Title: Lipoxygenase (LOX10), Zea mays

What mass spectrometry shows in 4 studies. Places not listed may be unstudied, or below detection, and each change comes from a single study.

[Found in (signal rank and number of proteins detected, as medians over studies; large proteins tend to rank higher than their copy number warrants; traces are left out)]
leaf	no. 41 of 1500 (3 studies, 18 to 87)

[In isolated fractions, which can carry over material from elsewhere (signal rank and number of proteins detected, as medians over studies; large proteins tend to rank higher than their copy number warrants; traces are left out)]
leaf, depleted of abundant proteins	no. 16 of 2100 (1 study)

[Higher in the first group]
RuBisCO-depleted leaf extracts of maize inbred B73; drought (10 days) vs well-watered, in inbred B73: 1.8-fold (n=3)

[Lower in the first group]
leaves of popcorn inbred line P2 (high nitrogen use efficiency) at V6 stage; low nitrogen (10% N) vs high nitrogen (100% N): 1.7-fold (n=3)
leaves of popcorn inbred line L80 (low nitrogen use efficiency) at V6 stage; low nitrogen (10% N) vs high nitrogen (100% N): 1.6-fold (n=3)
leaves of popcorn maize seedlings of the osmotic-tolerant inbred line 1824-2; PEG osmotic stress vs control in tolerant line: 2-fold (n=3)